## Plasmodium berghei 60S ribosomal protein L6, putative (PBANKA_1351900)

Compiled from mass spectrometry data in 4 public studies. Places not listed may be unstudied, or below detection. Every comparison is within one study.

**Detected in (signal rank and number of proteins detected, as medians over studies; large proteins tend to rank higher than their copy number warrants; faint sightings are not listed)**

zygotes; rank 210 of 1200 (1 study)
schizonts; rank 300 of 1800 (1 study)
salivary gland (Anopheles gambiae with Plasmodium berghei); rank 1600 of 3000 (1 study)

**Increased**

salivary glands of adult female Anopheles gambiae mosquitoes | Plasmodium berghei infection vs uninfected | quantified only in P. berghei infected (n=3)

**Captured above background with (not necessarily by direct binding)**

anti-RFP pull-downs from Plasmodium berghei ANKA schizonts | mCherry-PP1c pull-down vs wild-type control pull-down | 4.3x (n=5)